== Rdh11 (Retinol dehydrogenase 11), Mus musculus (entries 1 to 185 of 371) ==

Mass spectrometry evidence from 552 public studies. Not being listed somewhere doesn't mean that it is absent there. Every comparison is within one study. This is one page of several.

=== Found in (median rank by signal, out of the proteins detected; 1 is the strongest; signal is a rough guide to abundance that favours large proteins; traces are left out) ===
* cancer-associated fibroblasts; rank 410 of 5500 (1 study)
* immortalized macrophages; rank 500 of 4900 (1 study)
* MII oocytes; rank 560 of 5200 (3 studies, 440 to 1100)
* pancreatic cancer organoids; rank 630 of 5100 (1 study)
* round spermatids; rank 660 of 5200 (1 study)
* primary neurons; rank 870 of 9200 (1 study)
* back skin dermis; rank 420 of 1900 (1 study)
* testis; rank 800 of 5500 (8 studies, middle half 610 to 1600)
* Th17 cells; rank 730 of 4600 (2 studies, 120 to 1300)
* metaphase II oocytes; rank 460 of 1600 (1 study)
* intestinal organoids; rank 780 of 4600 (3 studies, 490 to 1300)
* Neuro-2a cells; rank 850 of 5200 (4 studies, 470 to 1600)
* lung adenocarcinoma cells; rank 870 of 5500 (1 study)
* ear dermis; rank 520 of 2000 (1 study)
* nucleus pulposus; rank 780 of 4300 (1 study)
* late 1-cell embryo; rank 880 of 5200 (2 studies, 610 to 1100)
* 1-cell embryo; rank 560 of 2000 (2 studies, 550 to 570)
* hippocampal neurons; rank 1100 of 7300 (2 studies, 910 to 1300)
* LM3 cells; rank 1000 of 5800 (1 study)
* cortical neurons; rank 960 of 5200 (8 studies, middle half 790 to 1700)
* J774A.1 cells; rank 1000 of 5900 (1 study)
* small intestine epithelium; rank 900 of 4200 (2 studies, 600 to 1200)
* germinal vesicle oocytes; rank 850 of 3800 (2 studies, 540 to 1200)
* hepatocytes; rank 1100 of 6600 (3 studies, 580 to 1500)
* Y1 cells; rank 820 of 3400 (1 study)
* spinal cord neural stem cells; rank 1000 of 5400 (1 study)
* cortical cultures; rank 920 of 4200 (1 study)
* oocytes; rank 640 of 2000 (6 studies, 210 to 1200)
* Th2 cells; rank 1200 of 7200 (2 studies, 840 to 1600)
* colon epithelium (Mus musculus with Citrobacter rodentium); rank 1200 of 6300 (1 study)
* intestinal epithelial cells; rank 1300 of 7300 (1 study)
* cultured microglia; rank 1300 of 7000 (1 study)
* spinal cord stem cell cultures; rank 1100 of 4900 (1 study)
* cortical cultures (Mus musculus with Human alphaherpesvirus 1); rank 1000 of 4100 (1 study)
* IMG microglial cells; rank 1400 of 7700 (2 studies)
* 2-cell embryo; rank 700 of 1800 (2 studies, 530 to 860)
* cecal submucosal edema; rank 750 of 2100 (1 study)
* B16 cells; rank 1200 of 5600 (1 study)
* BV-2 cells; rank 1300 of 6200 (3 studies, 1200 to 2500)
* MEF cells; rank 1200 of 5100 (1 study)
* embryo; rank 1200 of 5400 (2 studies, 650 to 1800)
* paw skin; rank 1400 of 6900 (2 studies, 1200 to 1600)
* full-grown oocytes; rank 970 of 3200 (2 studies, 790 to 1100)
* gonadal white adipocytes; rank 1500 of 7600 (1 study)
* tenocytes; rank 1400 of 6200 (1 study)
* liver; rank 1200 of 4800 (87 studies, middle half 1000 to 1600)
* small cell lung cancer cells; rank 1300 of 5700 (1 study)
* small intestine; rank 1500 of 6900 (1 study)
* MH22a cells; rank 1400 of 6300 (1 study)
* sperm; rank 1200 of 4200 (3 studies, 420 to 1200)
* BMA3.1A7 cells; rank 1300 of 5500 (1 study)
* Purkinje cells; rank 940 of 2600 (1 study)
* macrophages; rank 1400 of 5500 (2 studies, 1200 to 1500)
* B16-F10 cells; rank 1600 of 7400 (1 study)
* cytotoxic T cells; rank 1500 of 6600 (5 studies, 1300 to 2600)
* bone marrow-derived dendritic cells (Mus musculus with Murine coronavirus); rank 930 of 2600 (1 study)
* bone marrow inflammatory monocytes; rank 1500 of 6700 (1 study)
* late 2-cell embryo; rank 1300 of 5200 (2 studies, 910 to 1800)
* Paneth cells (Mus musculus with Salmonella enterica); rank 1300 of 4600 (1 study)
* lymph node fibroblastic reticular cells; rank 1000 of 2800 (1 study)
* Paneth cells; rank 1300 of 4600 (1 study)
* 8-cell embryo; rank 970 of 2400 (3 studies, 640 to 1300)
* 4-cell embryo; rank 900 of 2000 (3 studies, 880 to 920)
* bone marrow-derived macrophages; rank 1500 of 5600 (10 studies, middle half 1200 to 1600)
* skin; rank 1400 of 5100 (2 studies, 860 to 2000)
* lymph node T cells; rank 1700 of 7000 (1 study)
* activated B cells; rank 1800 of 7800 (2 studies)
* MutuDC cells; rank 1700 of 6400 (1 study)
* ileum; rank 1600 of 6100 (1 study)
* spinal cord macrophages; rank 1900 of 8400 (1 study)
* pluripotent stem cells; rank 1800 of 7000 (1 study)
* LLC cells; rank 1600 of 5500 (1 study)
* GT1-7 cells; rank 1300 of 3700 (1 study)
* immortalized bone marrow-derived macrophages; rank 1600 of 5100 (3 studies, 1000 to 2600)
* intestinal crypts; rank 1300 of 3800 (2 studies, 740 to 1900)
* hematopoietic progenitor cells; rank 1800 of 6600 (1 study)
* sciatic nerve; rank 1800 of 6700 (4 studies, 870 to 3100)
* large intestine; rank 2000 of 7300 (1 study)
* NSC-34 cells; rank 1800 of 6300 (1 study)
* spermatogonia; rank 1600 of 4600 (1 study)
* stomach; rank 2000 of 7700 (3 studies, 1900 to 2300)
* CD8+ T cells; rank 1900 of 6600 (13 studies, middle half 1400 to 2500)
* neural retina; rank 1800 of 6200 (2 studies, 1100 to 2600)
* superior mesenteric artery; rank 1200 of 2400 (1 study)
* embryonic fibroblasts; rank 1800 of 5900 (24 studies, middle half 1400 to 2200)
* kidney glomerulus; rank 2200 of 8800 (1 study)
* liver-recruited macrophages; rank 1600 of 4600 (1 study)
* astrocytes; rank 2000 of 6800 (2 studies, 1900 to 2000)
* jejunum; rank 1700 of 5400 (3 studies, 1300 to 2600)
* dorsal root ganglion; rank 2100 of 7900 (3 studies, 1200 to 2200)
* TtT/GF cells; rank 1100 of 2000 (1 study)
* retina; rank 1600 of 4500 (11 studies, middle half 1400 to 2300)
* mIMCD-3 cells; rank 1700 of 5100 (2 studies, 1400 to 2000)
* KP-1 cells; rank 1400 of 3600 (1 study)
* thoracic aorta; rank 2100 of 7900 (1 study)
* RAW264.7 cells (Mus musculus with Streptococcus suis); rank 1300 of 2800 (1 study)
* skin fibroblasts; rank 1800 of 5400 (1 study)
* splenic red pulp macrophages; rank 1900 of 6400 (1 study)
* pulmonary artery smooth muscle cells; rank 1100 of 2200 (1 study)
* pericytes; rank 1700 of 5000 (1 study)
* gastric epithelial cells; rank 1600 of 4400 (1 study)
* cortical astrocytes; rank 2000 of 6500 (1 study)
* aorta; rank 1700 of 4600 (2 studies, 960 to 2400)
* gonadal adipose tissue; rank 2000 of 6400 (1 study)
* preosteoclasts; rank 1800 of 5600 (1 study)
* pancreas; rank 2100 of 7400 (2 studies, 2100 to 2200)
* T-cell blasts; rank 1600 of 4100 (1 study)
* pancreatic cancer cells; rank 2100 of 7100 (1 study)
* EpH4 cells; rank 1100 of 1800 (1 study)
* Hoxb8-derived neutrophils; rank 1600 of 3900 (1 study)
* proximal colon; rank 1900 of 5900 (1 study)
* circle of Willis; rank 1600 of 4000 (1 study)
* cerebellum; rank 1900 of 5500 (9 studies, middle half 1600 to 2300)
* γδT17 cells; rank 2000 of 6100 (1 study)
* MIN6 cells; rank 1900 of 5600 (2 studies, 970 to 2800)
* CD4+ T cells; rank 2100 of 7100 (6 studies, 1500 to 3800)
* bone marrow-derived dendritic cells; rank 1400 of 2900 (2 studies, 990 to 1700)
* C2C12 cells; rank 2000 of 6100 (2 studies, 1700 to 2400)
* activated T cells; rank 1200 of 2300 (1 study)
* hepatoma cells; rank 2400 of 8600 (1 study)
* fibroblasts; rank 2300 of 7900 (1 study)
* cortico-hippocampal neurons; rank 1600 of 3800 (1 study)
* T cells; rank 2200 of 6800 (2 studies, 1100 to 3300)
* CGR8 cells; rank 2100 of 6000 (1 study)
* primary hepatocytes; rank 1900 of 4900 (2 studies, 1200 to 2600)
* cortex; rank 2000 of 5400 (2 studies, 1200 to 2800)
* colon epithelial cells; rank 1900 of 4700 (5 studies, 860 to 2700)
* intestine; rank 2100 of 6000 (4 studies, 1400 to 5000)
* Hepa 1-6 cells; rank 2100 of 6100 (2 studies, 1200 to 3000)
* Hoxb8-derived macrophages; rank 1800 of 4300 (1 study)
* NIH-3T3 cells; rank 2000 of 5300 (6 studies, 800 to 3500)
* anterior presomitic mesoderm; rank 2400 of 7500 (1 study)
* dentate gyrus; rank 1900 of 4700 (1 study)
* mast cells; rank 2300 of 6600 (1 study)
* lens; rank 1500 of 3100 (2 studies, 1500 to 1600)
* reprogrammed hepatocytes; rank 1700 of 3800 (1 study)
* KPK cells; rank 1700 of 3700 (1 study)
* oocytes and preimplantation embryos; rank 1500 of 2600 (1 study)
* inhibitory forebrain neurons; rank 1800 of 3800 (1 study)
* N9 microglia; rank 2300 of 6300 (1 study)
* adipose tissue; rank 2400 of 6500 (1 study)
* Ba/F3 cells; rank 2100 of 5300 (2 studies, 1400 to 2900)
* spleen; rank 2500 of 7500 (9 studies, middle half 2400 to 2900)
* RAW264.7 cells; rank 2100 of 5300 (3 studies, 1400 to 3100)
* corpus callosum; rank 2100 of 5100 (2 studies, 2000 to 2200)
* gastruloids; rank 2100 of 5000 (1 study)
* activated splenocytes; rank 2100 of 5000 (1 study)
* glomerular endothelial cells; rank 1900 of 4000 (1 study)
* ovary; rank 2500 of 6900 (2 studies, 2100 to 2900)
* neural stem cells; rank 1900 of 4000 (3 studies, 1500 to 2400)
* peritoneal mast cells; rank 2100 of 4700 (1 study)
* calvarial osteoblasts; rank 2100 of 4800 (1 study)
* retinal progenitor cells; rank 2100 of 4700 (1 study)
* granulosa cells; rank 1700 of 3200 (1 study)
* distal colon; rank 2400 of 6000 (1 study)
* cardiac endothelial cells; rank 1400 of 2100 (1 study)
* leukemia stem cells; rank 2400 of 6100 (2 studies, 2300 to 2500)
* alveolar macrophages; rank 1900 of 4000 (1 study)
* brain endothelial cells; rank 2000 of 4300 (5 studies, 360 to 2400)
* Hoxb8 progenitor cells; rank 2100 of 4800 (1 study)
* posterior presomitic mesoderm; rank 2700 of 7400 (1 study)
* microglia; rank 2400 of 6100 (8 studies, middle half 2000 to 3200)
* back skin; rank 1900 of 3600 (1 study)
* pancreatic islets; rank 2600 of 7200 (4 studies, 2200 to 3700)
* somites; rank 2700 of 7500 (1 study)
* lung; rank 2500 of 6300 (15 studies, middle half 1800 to 3300)
* cultured hippocampal neurons; rank 2100 of 4400 (1 study)
* epididymal white adipose tissue; rank 2400 of 5900 (2 studies, 1800 to 3000)
* mini-oocytes; rank 2500 of 6000 (1 study)
* kidney medullary cells; rank 2100 of 4200 (1 study)
* bone marrow; rank 2500 of 6200 (3 studies, 1800 to 3400)
* colon; rank 2000 of 3900 (7 studies, 1700 to 2200)
* mixed forebrain culture; rank 1900 of 3300 (1 study)
* forebrain; rank 2800 of 7600 (1 study)
* Hoxb8-FL cells; rank 1700 of 2600 (1 study)
* blood progenitor cells; rank 3000 of 8300 (1 study)
* NCU10K cells; rank 2000 of 3600 (1 study)
* head; rank 2500 of 5800 (1 study)
* Pfa1 cells; rank 2100 of 4100 (1 study)
* brain; rank 2600 of 5900 (28 studies, middle half 2200 to 3200)
* alveolar type 2 cells; rank 2100 of 3700 (1 study)
* primary myoblasts; rank 2400 of 5000 (2 studies, 1500 to 3300)
* kidney tubules; rank 2600 of 6100 (2 studies, 2400 to 2800)
* embryonic cerebral cortex; rank 2700 of 6200 (2 studies, 2300 to 3100)
* thymus; rank 3000 of 7800 (3 studies, 2400 to 3000)